**CWC15 spliceosome associated protein homolog (CWC15), Chlorocebus sabaeus**

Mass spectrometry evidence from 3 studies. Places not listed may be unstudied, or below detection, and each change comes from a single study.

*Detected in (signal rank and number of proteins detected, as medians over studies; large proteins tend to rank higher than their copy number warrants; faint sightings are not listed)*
* COS-7 cells [#2400 of 7900 (1 study)]
* Vero E6 cells (Chlorocebus sabaeus with Severe acute respiratory syndrome coronavirus 2) [#2700 of 5300 (2 studies, 2000 to 3500)]
* Vero E6 cells [#3400 of 6100 (1 study)]